== Neorhodopirellula sp. strain 913 grown on laminarin versus mannose ==

Cells of Neorhodopirellula sp. strain 913, a planctomycete from the microbiome of the brown alga Fucus spiralis, were grown with laminarin or mannose as the sole carbon source. Laminarin is the beta-1,3-glucan storage polysaccharide of brown algae. Whole cell pellets were compared.

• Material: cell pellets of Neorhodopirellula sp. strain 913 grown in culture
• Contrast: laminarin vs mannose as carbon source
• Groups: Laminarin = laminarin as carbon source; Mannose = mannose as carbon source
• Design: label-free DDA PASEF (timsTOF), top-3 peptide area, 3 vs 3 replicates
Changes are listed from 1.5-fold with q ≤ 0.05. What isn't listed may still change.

Of 869 proteins tested, 1 was higher and none lower in “Laminarin” than in “Mannose”.

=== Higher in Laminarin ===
id,name,fold,same_direction_in
PPICCKHO_02895,hypothetical protein,60-fold,3/3

An unannotated hypothetical protein is about 60-fold higher on laminarin.